Rattus norvegicus Tmt1a – Thiol methyltransferase 1A [Q3KRE2]

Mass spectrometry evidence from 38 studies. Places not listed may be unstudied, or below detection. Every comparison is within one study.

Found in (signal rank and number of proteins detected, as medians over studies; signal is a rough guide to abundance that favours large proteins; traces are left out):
• prostate: #330 of 3900 (1 study)
• lung: #560 of 5100 (1 study)
• glomerulus: #1200 of 6200 (1 study)
• cerebral cortex: #1000 of 3900 (1 study)
• spinal cord: #1400 of 6700 (2 studies, 160 to 2700)
• cultured neuronal cells: #1400 of 6300 (1 study)
• INS-1E cells: #1400 of 6300 (2 studies, 1100 to 1700)
• trigeminal ganglion: #1300 of 4800 (1 study)
• kidney tubules: #1500 of 5900 (1 study)
• biotube graft: #940 of 1600 (1 study)
• nucleus accumbens: #1900 of 5900 (2 studies, 1300 to 2600)
• frontal cortex: #2000 of 6700 (1 study)
• primary hepatocytes: #1200 of 2200 (1 study)
• liver: #1500 of 3700 (5 studies, 730 to 2400)
• cerebellar white matter: #1800 of 4900 (1 study)
• submandibular gland: #1800 of 4700 (1 study)
• heart: #2200 of 5300 (2 studies, 1900 to 2500)
• heart left ventricle: #1900 of 3300 (2 studies, 1600 to 2200)
• medial amygdala: #2200 of 4500 (1 study)
• neocortex: #1900 of 3300 (1 study)
• hippocampus: #2400 of 4800 (7 studies, 1100 to 3100)
• skeletal muscle: #2100 of 3400 (1 study)
• cerebellum molecular layer: #2600 of 5100 (1 study)
• kidney: #3200 of 7300 (3 studies, 1900 to 5100)
• brain: #2500 of 3900 (3 studies, 1800 to 2600)
• medial prefrontal cortex: #2900 of 4500 (1 study)
• INS-1 cells: #3200 of 5000 (1 study)

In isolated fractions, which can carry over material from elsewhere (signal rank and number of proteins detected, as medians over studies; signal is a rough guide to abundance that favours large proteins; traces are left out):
• liver, microsomes: #320 of 5400 (1 study)
• INS-1E cells, membranes: #430 of 9300 (1 study)
• frontal cortex, synaptosomes: #1600 of 6700 (1 study)
• INS-1E cells, nucleus: #2100 of 9300 (1 study)

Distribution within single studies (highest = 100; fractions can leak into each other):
• lung 100, skeletal muscle 16, kidney 10, testis 6
• fractions of INS-1E cells: membranes 100, whole 35, nucleus 17, cytoplasm 1

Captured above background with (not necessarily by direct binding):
• UV crosslinking vs no UV, after pacSph labelling — streptavidin pull-downs of pacSph-labelled sphingolipid-protein complexes from Sgpl1-knockout rat Ins1E cells — 3.5-fold (n=4, technical repeats)

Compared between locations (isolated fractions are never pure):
• cytoplasm vs total lysate — Rattus norvegicus INS-1E cells — 34-fold lower (n=3)
• membrane fraction vs total lysate — Rattus norvegicus INS-1E cells — 2.3-fold higher (n=3)
• nucleus vs total lysate — Rattus norvegicus INS-1E cells — 2.1-fold lower (n=3)
• lung vs kidney — Rattus norvegicus — 9.6-fold higher (n=4)
• leg muscle vs kidney — Rattus norvegicus — 1.9-fold higher (n=4)